Title: Proteome of mouse liver homogenate after 8 h ex vivo incubation without added glycine [1-412 of 3296]

Livers from wild-type C57BL/6J mice were homogenized in buffered saline with protease inhibitors and kept for 8 hours at 37 °C without extra glycine. This is the untreated arm of an experiment asking whether glycine, which lysosomal peroxidases can convert to hydrogen cyanide, leads to cyanylation of protein cysteines. Because the tissue was incubated as a homogenate rather than in a living animal, some proteolysis and loss of compartment structure may have occurred before lysis.

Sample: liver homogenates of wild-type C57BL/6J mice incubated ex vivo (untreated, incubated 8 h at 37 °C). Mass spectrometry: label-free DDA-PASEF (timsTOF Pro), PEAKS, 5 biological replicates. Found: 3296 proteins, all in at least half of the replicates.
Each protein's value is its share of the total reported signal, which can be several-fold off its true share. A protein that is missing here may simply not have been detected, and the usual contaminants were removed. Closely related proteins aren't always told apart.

  Fabp1 Fatty acid-binding protein, liver | 2.6%
  Cps1 Carbamoyl-phosphate synthase [ammonia], mitochondrial | 1.8%
  Bhmt Betaine--homocysteine S-methyltransferase 1 | 1.6%
  Ca3 Carbonic anhydrase 3 | 1.3%
  Aldob Fructose-bisphosphate aldolase B | 1.3%
  Fbp1 Fructose-1,6-bisphosphatase 1 | 1.2%
  Arg1 Arginase-1 | 1.2%
  Glud1 Glutamate dehydrogenase 1, mitochondrial | 0.96%
  Aldh1l1 Cytosolic 10-formyltetrahydrofolate dehydrogenase | 0.92%
  Adh1 Alcohol dehydrogenase 1 | 0.92%
  Acaa2 3-ketoacyl-CoA thiolase, mitochondrial | 0.87%
  Atp5f1b ATP synthase F(1) complex catalytic subunit beta, mitochondrial | 0.86%
  Ass1 Argininosuccinate synthase | 0.86%
  Aldh2 Aldehyde dehydrogenase, mitochondrial | 0.85%
  Sord Sorbitol dehydrogenase | 0.74%
  Gnmt Glycine N-methyltransferase | 0.71%
  P4hb Protein disulfide-isomerase | 0.65%
  Rida 2-iminobutanoate/2-iminopropanoate deaminase | 0.65%
  Hspa5 Endoplasmic reticulum chaperone BiP | 0.64%
  Ahcy Adenosylhomocysteinase | 0.6%
  Prdx6 Peroxiredoxin-6 | 0.59%
  Hspd1 60 kDa heat shock protein, mitochondrial | 0.59%
  Pgk1 Phosphoglycerate kinase 1 | 0.58%
  Glul Glutamine synthetase | 0.56%
  Mdh1 Malate dehydrogenase, cytoplasmic | 0.54%
  Ppia Peptidyl-prolyl cis-trans isomerase A | 0.54%
  Cat Catalase | 0.54%
  Hpd 4-hydroxyphenylpyruvate dioxygenase | 0.52%
  Otc Ornithine transcarbamylase, mitochondrial | 0.5%
  Aldh1a1 Aldehyde dehydrogenase 1A1 | 0.5%
  Calr Calreticulin | 0.48%
  Fah Fumarylacetoacetase | 0.45%
  Tkfc Triokinase/FMN cyclase | 0.44%
  Gsta3 Glutathione S-transferase A3 | 0.43%
  Ldha L-lactate dehydrogenase A chain | 0.42%
  Hspa8 Heat shock cognate 71 kDa protein | 0.41%
  Eno1 Alpha-enolase | 0.41%
  Sardh Sarcosine dehydrogenase, mitochondrial | 0.4%
  Prdx1 Peroxiredoxin-1 | 0.39%
  Uox Uricase | 0.38%
  Tpi1 Triosephosphate isomerase | 0.37%
  Mdh2 Malate dehydrogenase, mitochondrial | 0.37%
  Get3 ATPase GET3 | 0.37%
  Atp5f1a ATP synthase F(1) complex subunit alpha, mitochondrial | 0.37%
  Acsm1 Acyl-coenzyme A synthetase ACSM1, mitochondrial | 0.36%
  Tkt Transketolase | 0.36%
  Got2 Aspartate aminotransferase, mitochondrial | 0.34%
  Gstm1 Glutathione S-transferase Mu 1 | 0.33%
  Acat1 Acetyl-CoA acetyltransferase, mitochondrial | 0.33%
  Etfa Electron transfer flavoprotein subunit alpha, mitochondrial | 0.32%
  Acox1 Peroxisomal acyl-coenzyme A oxidase 1 | 0.32%
  Krt18 Keratin, type I cytoskeletal 18 | 0.32%
  Hmgcs2 Hydroxymethylglutaryl-CoA synthase, mitochondrial | 0.32%
  Aldh7a1 Alpha-aminoadipic semialdehyde dehydrogenase | 0.31%
  Inmt Indolethylamine N-methyltransferase | 0.31%
  Eef2 Elongation factor 2 | 0.3%
  Eci1 Enoyl-CoA delta isomerase 1, mitochondrial | 0.3%
  Mat1a S-adenosylmethionine synthase isoform type-1 | 0.29%
  Etfb Electron transfer flavoprotein subunit beta | 0.29%
  Pklr Pyruvate kinase PKLR | 0.29%
  Dpys Dihydropyrimidinase | 0.29%
  Ppib Peptidyl-prolyl cis-trans isomerase B | 0.29%
  Vcp Transitional endoplasmic reticulum ATPase | 0.28%
  Pygl Glycogen phosphorylase, liver form | 0.28%
  Akr1c6 Estradiol 17 beta-dehydrogenase 5 | 0.28%
  Krt8 Keratin, type II cytoskeletal 8 | 0.27%
  Hsp90ab1 Heat shock protein HSP 90-beta | 0.27%
  Uroc1 Urocanate hydratase | 0.27%
  Oat Ornithine aminotransferase, mitochondrial | 0.26%
  Gapdh Glyceraldehyde-3-phosphate dehydrogenase | 0.26%
  Hsp90b1 Endoplasmin | 0.26%
  Tst Thiosulfate sulfurtransferase | 0.26%
  Gpx1 Glutathione peroxidase 1 | 0.25%
  Aldh8a1 2-aminomuconic semialdehyde dehydrogenase | 0.25%
  Asl Argininosuccinate lyase | 0.25%
  Akr1a1 Aldo-keto reductase family 1 member A1 | 0.25%
  Adh5 Alcohol dehydrogenase class-3 | 0.25%
  Hnrnpa2b1 Heterogeneous nuclear ribonucleoproteins A2/B1 | 0.25%
  Dmgdh Dimethylglycine dehydrogenase, mitochondrial | 0.25%
  Rgn Regucalcin | 0.25%
  Ephx2 Bifunctional epoxide hydrolase 2 | 0.24%
  Pc Pyruvate carboxylase, mitochondrial | 0.24%
  Cth Cystathionine gamma-lyase | 0.24%
  Echs1 Enoyl-CoA hydratase, mitochondrial | 0.23%
  Fasn Fatty acid synthase | 0.23%
  Aldh6a1 Methylmalonate-semialdehyde/malonate-semialdehyde dehydrogenase [acylating], mitochondrial | 0.23%
  Atp5po ATP synthase peripheral stalk subunit OSCP, mitochondrial | 0.23%
  Grhpr Glyoxylate reductase/hydroxypyruvate reductase | 0.23%
  Nrdc Nardilysin | 0.23%
  Ces1d Carboxylesterase 1D | 0.23%
  Khk Ketohexokinase | 0.22%
  Acat2 Acetyl-CoA acetyltransferase, cytosolic | 0.21%
  Abat 4-aminobutyrate aminotransferase, mitochondrial | 0.21%
  Ddt D-dopachrome decarboxylase | 0.21%
  Hadha Trifunctional enzyme subunit alpha, mitochondrial | 0.21%
  Pebp1 Phosphatidylethanolamine-binding protein 1 | 0.2%
  Gstp1 Glutathione S-transferase P 1 | 0.2%
  Aco2 Aconitate hydratase, mitochondrial | 0.2%
  Ywhaz 14-3-3 protein zeta/delta | 0.2%
  Psmc1 26S proteasome regulatory subunit 4 | 0.2%
  Stard10 START domain-containing protein 10 | 0.19%
  Hba Hemoglobin subunit alpha | 0.19%
  Eef1a1 Elongation factor 1-alpha 1 | 0.18%
  Ak2 Adenylate kinase 2, mitochondrial | 0.18%
  Cbs Cystathionine beta-synthase | 0.18%
  Rpl12 Large ribosomal subunit protein uL11 | 0.18%
  Anxa6 Annexin A6 | 0.18%
  Ugp2 UTP--glucose-1-phosphate uridylyltransferase | 0.18%
  Park7 Parkinson disease protein 7 homolog | 0.18%
  Pgm1 Phosphoglucomutase-1 | 0.18%
  Scp2 Sterol carrier protein 2 | 0.18%
  Gstz1 Maleylacetoacetate isomerase | 0.17%
  Decr1 2,4-dienoyl-CoA reductase [(3E)-enoyl-CoA-producing], mitochondrial | 0.17%
  Pdia3 Protein disulfide-isomerase A3 | 0.17%
  Hgd Homogentisate 1,2-dioxygenase | 0.17%
  Haao 3-hydroxyanthranilate 3,4-dioxygenase | 0.17%
  Hspa9 Stress-70 protein, mitochondrial | 0.17%
  Rps3 Small ribosomal subunit protein uS3 | 0.17%
  Fh Fumarate hydratase, mitochondrial | 0.17%
  Myh10 Myosin-10 | 0.17%
  Dlst Dihydrolipoyllysine-residue succinyltransferase component of 2-oxoglutarate dehydrogenase complex, mitochondrial | 0.17%
  Suclg2 Succinate--CoA ligase [GDP-forming] subunit beta, mitochondrial | 0.17%
  Aldh4a1 Delta-1-pyrroline-5-carboxylate dehydrogenase, mitochondrial | 0.16%
  Idh1 Isocitrate dehydrogenase [NADP] cytoplasmic | 0.16%
  Uqcrc1 Cytochrome b-c1 complex subunit 1, mitochondrial | 0.16%
  Pdia4 Protein disulfide-isomerase A4 | 0.16%
  Prdx2 Peroxiredoxin-2 | 0.16%
  Sorbs1 Sorbin and SH3 domain-containing protein 1 | 0.16%
  Urod Uroporphyrinogen decarboxylase | 0.15%
  Cars1 Cysteine--tRNA ligase, cytoplasmic | 0.14%
  Got1 Aspartate aminotransferase, cytoplasmic | 0.14%
  Aco1 Cytoplasmic aconitate hydratase | 0.14%
  Me1 NADP-dependent malic enzyme | 0.14%
  Acadvl Very long-chain specific acyl-CoA dehydrogenase, mitochondrial | 0.14%
  Cyb5a Cytochrome b5 | 0.14%
  Ywhae 14-3-3 protein epsilon | 0.14%
  Qdpr Dihydropteridine reductase | 0.13%
  Sdha Succinate dehydrogenase [ubiquinone] flavoprotein subunit, mitochondrial | 0.13%
  Prdx5 Peroxiredoxin-5, mitochondrial | 0.13%
  Psmc3 26S proteasome regulatory subunit 6A | 0.13%
  Hal Histidine ammonia-lyase | 0.13%
  H4c1 Histone H4 | 0.13%
  Anxa5 Annexin A5 | 0.13%
  Actn4 Alpha-actinin-4 | 0.13%
  Cfl1 Cofilin-1 | 0.13%
  Abhd14b Putative protein-lysine deacylase ABHD14B | 0.13%
  Rps6 Small ribosomal subunit protein eS6 | 0.12%
  H2bc18 Histone H2B type 2-B | 0.12%
  Ndrg2 Protein NDRG2 | 0.12%
  Rps7 Small ribosomal subunit protein eS7 | 0.12%
  Hbb-b1 Hemoglobin subunit beta-1 | 0.12%
  Pdia6 Protein disulfide-isomerase A6 | 0.12%
  Rps8 Small ribosomal subunit protein eS8 | 0.12%
  Pgam1 Phosphoglycerate mutase 1 | 0.12%
  Hint2 Adenosine 5'-monophosphoramidase HINT2 | 0.12%
  Dnajc2 DnaJ homolog subfamily C member 2 | 0.12%
  Snd1 Staphylococcal nuclease domain-containing protein 1 | 0.12%
  Sec14l2 SEC14-like protein 2 | 0.12%
  Cyp2f2 Cytochrome P450 2F2 | 0.12%
  Ehhadh Peroxisomal bifunctional enzyme | 0.12%
  Pah Phenylalanine-4-hydroxylase | 0.12%
  Ndufs3 NADH dehydrogenase [ubiquinone] iron-sulfur protein 3, mitochondrial | 0.12%
  Hsd17b4 Peroxisomal multifunctional enzyme type 2 | 0.11%
  Maob Amine oxidase [flavin-containing] B | 0.11%
  Txn Thioredoxin | 0.11%
  Rdx Radixin | 0.11%
  Blvrb Flavin reductase (NADPH) | 0.11%
  Cs Citrate synthase, mitochondrial | 0.11%
  Lonp2 Lon protease homolog 2, peroxisomal | 0.11%
  Rpl4 Large ribosomal subunit protein uL4 | 0.11%
  Hsp90aa1 Heat shock protein HSP 90-alpha | 0.11%
  Rpl7a Large ribosomal subunit protein eL8 | 0.11%
  Fdps Farnesyl pyrophosphate synthase | 0.11%
  Acsl1 Long-chain-fatty-acid--CoA ligase 1 | 0.11%
  Bdh1 D-beta-hydroxybutyrate dehydrogenase, mitochondrial | 0.11%
  Rbm46 Probable RNA-binding protein 46 | 0.11%
  Acot8 Acyl-coenzyme A thioesterase 8 | 0.11%
  Cryz Quinone oxidoreductase | 0.1%
  Canx Calnexin | 0.1%
  Gpd1 Glycerol-3-phosphate dehydrogenase [NAD(+)], cytoplasmic | 0.1%
  Qprt Nicotinate-nucleotide pyrophosphorylase [carboxylating] | 0.1%
  Hadh Hydroxyacyl-coenzyme A dehydrogenase, mitochondrial | 0.1%
  Cyp2a12 Cytochrome P450 2A12 | 0.1%
  Eif5a Eukaryotic translation initiation factor 5A-1 | 0.1%
  Myh9 Myosin-9 | 0.1%
  Rpl18 Large ribosomal subunit protein eL18 | 0.1%
  Ces3b Carboxylesterase 3B | 0.098%
  Ftcd Formimidoyltransferase-cyclodeaminase | 0.098%
  Acadm Medium-chain specific acyl-CoA dehydrogenase, mitochondrial | 0.097%
  Ywhag 14-3-3 protein gamma | 0.097%
  Actr3 Actin-related protein 3 | 0.097%
  Cyp2e1 Cytochrome P450 2E1 | 0.097%
  Tufm Elongation factor Tu, mitochondrial | 0.096%
  Hmgb1 High mobility group protein B1 | 0.095%
  Hoga1 4-hydroxy-2-oxoglutarate aldolase, mitochondrial | 0.095%
  Uqcrfs1 Cytochrome b-c1 complex subunit Rieske, mitochondrial | 0.095%
  Lap3 Cytosol aminopeptidase | 0.095%
  Amdhd1 Probable imidazolonepropionase | 0.094%
  Cbr1 Carbonyl reductase [NADPH] 1 | 0.094%
  Rplp0 Large ribosomal subunit protein uL10 | 0.094%
  Slc27a5 Long-chain fatty acid transport protein 5 | 0.094%
  Pgd 6-phosphogluconate dehydrogenase, decarboxylating | 0.094%
  Ywhab 14-3-3 protein beta/alpha | 0.093%
  Actbl2 Beta-actin-like protein 2 | 0.093%
  Atp5pd ATP synthase peripheral stalk subunit d, mitochondrial | 0.093%
  Hnrnpa3 Heterogeneous nuclear ribonucleoprotein A3 | 0.092%
  H1-4 Histone H1.4 | 0.092%
  Adk Adenosine kinase | 0.092%
  Alb Albumin | 0.091%
  Pfn1 Profilin-1 | 0.091%
  Ces1f Carboxylesterase 1F | 0.09%
  C1qbp Complement component 1 Q subcomponent-binding protein, mitochondrial | 0.09%
  Akr1c13 Aldo-keto reductase family 1 member C13 | 0.09%
  Cand1 Cullin-associated NEDD8-dissociated protein 1 | 0.09%
  Iah1 Isoamyl acetate-hydrolyzing esterase 1 homolog | 0.089%
  Eef1d Elongation factor 1-delta | 0.089%
  Acy3 N-acyl-aromatic-L-amino acid amidohydrolase (carboxylate-forming) | 0.089%
  Acadl Long-chain specific acyl-CoA dehydrogenase, mitochondrial | 0.088%
  Rpl22 Large ribosomal subunit protein eL22 | 0.088%
  Hspe1 10 kDa heat shock protein, mitochondrial | 0.088%
  Plec Plectin | 0.088%
  Sult1a1 Sulfotransferase 1A1 | 0.087%
  Hadhb Trifunctional enzyme subunit beta, mitochondrial | 0.087%
  Psma5 Proteasome subunit alpha type-5 | 0.087%
  Cltc Clathrin heavy chain 1 | 0.086%
  Rps28 Small ribosomal subunit protein eS28 | 0.085%
  Serpina3k Serine protease inhibitor A3K | 0.085%
  Pck1 Phosphoenolpyruvate carboxykinase, cytosolic [GTP] | 0.084%
  Rps3a Small ribosomal subunit protein eS1 | 0.084%
  Acly ATP-citrate synthase | 0.083%
  Cyp2d26 Cytochrome P450 2D26 | 0.083%
  Aldh9a1 4-trimethylaminobutyraldehyde dehydrogenase | 0.083%
  Rrbp1 Ribosome-binding protein 1 | 0.083%
  Hyou1 Hypoxia up-regulated protein 1 | 0.083%
  Fmo3 Flavin-containing monooxygenase 3 | 0.083%
  Rpsa Small ribosomal subunit protein uS2 | 0.083%
  Urah 5-hydroxyisourate hydrolase | 0.083%
  Mthfd1 C-1-tetrahydrofolate synthase, cytoplasmic | 0.083%
  Uqcrc2 Cytochrome b-c1 complex subunit 2, mitochondrial | 0.082%
  Gcdh Glutaryl-CoA dehydrogenase, mitochondrial | 0.082%
  Hdlbp Vigilin | 0.082%
  Dld Dihydrolipoyl dehydrogenase, mitochondrial | 0.082%
  Aass Alpha-aminoadipic semialdehyde synthase, mitochondrial | 0.082%
  Tgm2 Protein-glutamine gamma-glutamyltransferase 2 | 0.082%
  Ak3 GTP:AMP phosphotransferase AK3, mitochondrial | 0.081%
  Suclg1 Succinate--CoA ligase [ADP/GDP-forming] subunit alpha, mitochondrial | 0.08%
  Dhdh Trans-1,2-dihydrobenzene-1,2-diol dehydrogenase | 0.08%
  Gpt Alanine aminotransferase 1 | 0.08%
  Agmat Guanidino acid hydrolase, mitochondrial | 0.08%
  Aspdh Aspartate dehydrogenase domain-containing protein | 0.08%
  Cox4i1 Cytochrome c oxidase subunit 4 isoform 1, mitochondrial | 0.08%
  Aadac Arylacetamide deacetylase | 0.08%
  Mttp Microsomal triglyceride transfer protein large subunit | 0.079%
  Por NADPH--cytochrome P450 reductase | 0.079%
  Ugt2b17 UDP-glucuronosyltransferase 2B17 | 0.079%
  Uba1 Ubiquitin-like modifier-activating enzyme 1 | 0.078%
  Pa2g4 Proliferation-associated protein 2G4 | 0.078%
  Suox Sulfite oxidase, mitochondrial | 0.078%
  Bphl Serine hydrolase BPHL | 0.078%
  Ppa1 Inorganic pyrophosphatase | 0.078%
  Acads Short-chain specific acyl-CoA dehydrogenase, mitochondrial | 0.078%
  Slc25a13 Electrogenic aspartate/glutamate antiporter SLC25A13, mitochondrial | 0.077%
  Akr7a2 Aflatoxin B1 aldehyde reductase member 2 | 0.077%
  Ndufa8 NADH dehydrogenase [ubiquinone] 1 alpha subcomplex subunit 8 | 0.076%
  Apoe Apolipoprotein E | 0.076%
  Acsm5 Acyl-coenzyme A synthetase ACSM5, mitochondrial | 0.076%
  Stip1 Stress-induced-phosphoprotein 1 | 0.076%
  Galm Galactose mutarotase | 0.075%
  Vdac1 Non-selective voltage-gated ion channel VDAC1 | 0.075%
  Tpt1 Translationally-controlled tumor protein | 0.074%
  Gdi2 Rab GDP dissociation inhibitor beta | 0.074%
  Slc27a2 Long-chain fatty acid transport protein 2 | 0.073%
  Rps27a Ubiquitin-ribosomal protein eS31 fusion protein | 0.073%
  Nit2 Omega-amidase NIT2 | 0.073%
  Clptm1 Putative lipid scramblase CLPTM1 | 0.072%
  Sod2 Superoxide dismutase [Mn], mitochondrial | 0.072%
  Acaa1a 3-ketoacyl-CoA thiolase A, peroxisomal | 0.072%
  Ces2a Pyrethroid hydrolase Ces2a | 0.072%
  Phb1 Prohibitin 1 | 0.071%
  Cyp2d10 Cytochrome P450 2D10 | 0.071%
  Cap1 Adenylyl cyclase-associated protein 1 | 0.071%
  Uap1 UDP-N-acetylhexosamine pyrophosphorylase | 0.071%
  Eef1b Elongation factor 1-beta | 0.07%
  Pecr Peroxisomal trans-2-enoyl-CoA reductase | 0.07%
  Rpl30 Large ribosomal subunit protein eL30 | 0.07%
  Cgn Cingulin | 0.07%
  Gstt3 Glutathione S-transferase theta-3 | 0.069%
  Naca Nascent polypeptide-associated complex subunit alpha, muscle-specific form | 0.068%
  C3 Complement C3 | 0.068%
  Gclc Glutamate--cysteine ligase catalytic subunit | 0.068%
  Hacl1 2-hydroxyacyl-CoA lyase 1 | 0.068%
  Rpl23a Large ribosomal subunit protein uL23 | 0.068%
  Mmut Methylmalonyl-CoA mutase, mitochondrial | 0.067%
  Prdx3 Thioredoxin-dependent peroxide reductase, mitochondrial | 0.067%
  Gm4952 Glycine N-acyltransferase-like protein | 0.067%
  Sec14l4 SEC14-like protein 4 | 0.067%
  Gsta4 Glutathione S-transferase A4 | 0.067%
  Ifit2 Interferon-induced protein with tetratricopeptide repeats 2 | 0.067%
  Hibch 3-hydroxyisobutyryl-CoA hydrolase, mitochondrial | 0.067%
  Rpl17 Large ribosomal subunit protein uL22 | 0.067%
  Nme2 Nucleoside diphosphate kinase B | 0.066%
  H1-3 Histone H1.3 | 0.066%
  Aldh1a7 Aldehyde dehydrogenase, cytosolic 1 | 0.066%
  Baiap2 BAR/IMD domain-containing adapter protein 2 | 0.066%
  Abcd3 ATP-binding cassette sub-family D member 3 | 0.066%
  Gbe1 1,4-alpha-glucan-branching enzyme | 0.065%
  Shmt1 Serine hydroxymethyltransferase, cytosolic | 0.065%
  Rpl10a Large ribosomal subunit protein uL1 | 0.065%
  Spr Sepiapterin reductase | 0.065%
  Gstk1 Glutathione S-transferase kappa 1 | 0.064%
  Lman1 Protein ERGIC-53 | 0.064%
  Hnrnpf Heterogeneous nuclear ribonucleoprotein F | 0.064%
  Glyat Glycine N-acyltransferase | 0.064%
  Cct6a T-complex protein 1 subunit zeta | 0.064%
  Ncl Nucleolin | 0.064%
  Aifm1 Apoptosis-inducing factor 1, mitochondrial | 0.064%
  Hibadh 3-hydroxyisobutyrate dehydrogenase, mitochondrial | 0.063%
  Pcca Propionyl-CoA carboxylase alpha chain, mitochondrial | 0.063%
  Mettl26 Methyltransferase-like 26 | 0.062%
  Hnrnpab Heterogeneous nuclear ribonucleoprotein A/B | 0.062%
  Eef1g Elongation factor 1-gamma | 0.062%
  Ces1 Liver carboxylesterase 1 | 0.061%
  Csad Cysteine sulfinic acid decarboxylase | 0.061%
  Rps17 Small ribosomal subunit protein eS17 | 0.061%
  Gatd3 Glutamine amidotransferase-like class 1 domain-containing protein 3, mitochondrial | 0.061%
  Pgls 6-phosphogluconolactonase | 0.061%
  Dpyd Dihydropyrimidine dehydrogenase [NADP(+)] | 0.06%
  Mpst 3-mercaptopyruvate sulfurtransferase | 0.06%
  Dlat Dihydrolipoyllysine-residue acetyltransferase component of pyruvate dehydrogenase complex, mitochondrial | 0.06%
  Cct2 T-complex protein 1 subunit beta | 0.06%
  Lactb2 Endoribonuclease LACTB2 | 0.059%
  Actb Actin, cytoplasmic 1 | 0.059%
  Akr1d1 Aldo-keto reductase family 1 member D1 | 0.059%
  Kyat3 Kynurenine--oxoglutarate transaminase 3 | 0.059%
  Nqo2 Ribosyldihydronicotinamide dehydrogenase [quinone] | 0.059%
  Atp5mg ATP synthase F(0) complex subunit g, mitochondrial | 0.059%
  Aldh1b1 Aldehyde dehydrogenase X, mitochondrial | 0.058%
  Crot Peroxisomal carnitine O-octanoyltransferase | 0.058%
  Mvp Major vault protein | 0.058%
  Txnl1 Thioredoxin-like protein 1 | 0.058%
  Ndufs1 NADH-ubiquinone oxidoreductase 75 kDa subunit, mitochondrial | 0.058%
  Aldh3a2 Aldehyde dehydrogenase family 3 member A2 | 0.058%
  Fabp2 Fatty acid-binding protein, intestinal | 0.057%
  Acsf2 Medium-chain acyl-CoA ligase ACSF2, mitochondrial | 0.057%
  Rps5 Small ribosomal subunit protein uS7 | 0.057%
  Atp5f1c ATP synthase F(1) complex subunit gamma, mitochondrial | 0.057%
  Ttpa Alpha-tocopherol transfer protein | 0.056%
  Arhgdia Rho GDP-dissociation inhibitor 1 | 0.056%
  Pdzk1 Na(+)/H(+) exchange regulatory cofactor NHE-RF3 | 0.056%
  Pura Transcriptional activator protein Pur-alpha | 0.056%
  Agxt Alanine--glyoxylate aminotransferase | 0.056%
  Q91V76 Ester hydrolase C11orf54 homolog | 0.056%
  Hsd17b10 3-hydroxyacyl-CoA dehydrogenase type-2 | 0.055%
  Psmd1 26S proteasome non-ATPase regulatory subunit 1 | 0.055%
  Rpl27 Large ribosomal subunit protein eL27 | 0.055%
  Ezr Ezrin | 0.055%
  Coq9 Ubiquinone biosynthesis protein COQ9, mitochondrial | 0.054%
  Slc25a5 ADP/ATP translocase 2 | 0.054%
  Cisd1 CDGSH iron-sulfur domain-containing protein 1 | 0.054%
  Ddi2 Protein DDI1 homolog 2 | 0.054%
  Ktn1 Kinectin | 0.054%
  Cyp2c37 Cytochrome P450 2C37 | 0.053%
  Ech1 Delta(3,5)-Delta(2,4)-dienoyl-CoA isomerase, mitochondrial | 0.053%
  Gstt1 Glutathione S-transferase theta-1 | 0.053%
  Cyp2c29 Cytochrome P450 2C29 | 0.053%
  Sptan1 Spectrin alpha chain, non-erythrocytic 1 | 0.053%
  Cct7 T-complex protein 1 subunit eta | 0.053%
  Pdxk Pyridoxal kinase | 0.052%
  Gpi Glucose-6-phosphate isomerase | 0.052%
  Ndufv2 NADH dehydrogenase [ubiquinone] flavoprotein 2, mitochondrial | 0.052%
  Iigp1 Interferon-inducible GTPase 1 | 0.052%
  Pbld2 Phenazine biosynthesis-like domain-containing protein 2 | 0.052%
  Copg1 Coatomer subunit gamma-1 | 0.052%
  Erp44 Endoplasmic reticulum resident protein 44 | 0.051%
  Atp1a1 Sodium/potassium-transporting ATPase subunit alpha-1 | 0.051%
  Bin2 Bridging integrator 2 | 0.051%
  Grpel1 GrpE protein homolog 1, mitochondrial | 0.051%
  Aox3 Aldehyde oxidase 3 | 0.05%
  Rps2 Small ribosomal subunit protein uS5 | 0.05%
  Shmt2 Serine hydroxymethyltransferase, mitochondrial | 0.05%
  Cct3 T-complex protein 1 subunit gamma | 0.05%
  Sds L-serine dehydratase/L-threonine deaminase | 0.05%
  Pccb Propionyl-CoA carboxylase beta chain, mitochondrial | 0.049%
  Glod4 Glyoxalase domain-containing protein 4 | 0.049%
  Pnpo Pyridoxine-5'-phosphate oxidase | 0.049%
  Pbld1 Phenazine biosynthesis-like domain-containing protein 1 | 0.049%
  Trap1 Heat shock protein 75 kDa, mitochondrial | 0.048%
  Ddah1 N(G),N(G)-dimethylarginine dimethylaminohydrolase 1 | 0.048%
  Anxa4 Annexin A4 | 0.048%
  Pon1 Serum paraoxonase/arylesterase 1 | 0.048%
  Plvap Plasmalemma vesicle-associated protein | 0.048%
  Rplp2 Large ribosomal subunit protein P2 | 0.048%
  Rpl6 Large ribosomal subunit protein eL6 | 0.047%
  Tpp2 Tripeptidyl-peptidase 2 | 0.047%
  Myo1b Unconventional myosin-Ib | 0.047%
  Cyb5r3 NADH-cytochrome b5 reductase 3 | 0.046%
  Iqgap1 Ras GTPase-activating-like protein IQGAP1 | 0.046%
  Pkm Pyruvate kinase PKM | 0.046%
  Rpl19 Large ribosomal subunit protein eL19 | 0.046%
  Acot13 Acyl-coenzyme A thioesterase 13 | 0.046%
  Ftl1 Ferritin light chain 1 | 0.046%
  Hnrnpu Heterogeneous nuclear ribonucleoprotein U | 0.046%
  Rps13 Small ribosomal subunit protein uS15 | 0.046%
  Hint1 Adenosine 5'-monophosphoramidase HINT1 | 0.046%
  Ces2e Pyrethroid hydrolase Ces2e | 0.045%
  Cct8 T-complex protein 1 subunit theta | 0.045%
  Aldoa Fructose-bisphosphate aldolase A | 0.045%
  Psma7 Proteasome subunit alpha type-7 | 0.045%
  Msra Mitochondrial peptide methionine sulfoxide reductase | 0.045%
  Idh2 Isocitrate dehydrogenase [NADP], mitochondrial | 0.045%
  Hspa4 Heat shock 70 kDa protein 4 | 0.045%
  Pls3 Plastin-3 | 0.045%

Hepatocyte metabolism dominates the top of the list, led by the liver fatty acid-binding protein Fabp1 and the urea-cycle enzymes Cps1, Arg1, Ass1 and Otc. Enzymes of methionine, glycine and one-carbon metabolism also rank high, including Bhmt, Gnmt, Ahcy, Aldh1l1 and Sardh, which is relevant because glycine is the proposed cyanide source in this study.